Title: Ighv1-5 (Immunoglobulin heavy variable V1-5) in Mus musculus [A0A075B5T5]

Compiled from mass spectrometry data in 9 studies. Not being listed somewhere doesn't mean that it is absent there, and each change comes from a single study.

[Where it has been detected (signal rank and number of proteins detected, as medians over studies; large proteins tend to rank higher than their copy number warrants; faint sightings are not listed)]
- blood plasma  no. 300 of 960 (5 studies, 190 to 370)
- bloodstream-form parasites (Trypanosoma brucei brucei with Mus musculus)  no. 1400 of 5300 (1 study)
- synovial fluid  no. 1200 of 2000 (1 study)
- glomerulus  no. 2900 of 6300 (1 study)
- thoracic aorta  no. 4500 of 7900 (1 study)
- spleen  no. 4800 of 8300 (1 study)

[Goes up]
- 12 days after Trypanosoma brucei brucei infection vs before infection, in control Black mice [blood plasma of C57BL/6 (Black) mice]: 11-fold (n=3)
- 12 days after Trypanosoma brucei brucei infection vs before infection, in haptoglobin-knockout mice [blood plasma of haptoglobin-knockout mice]: 9.9-fold (n=3)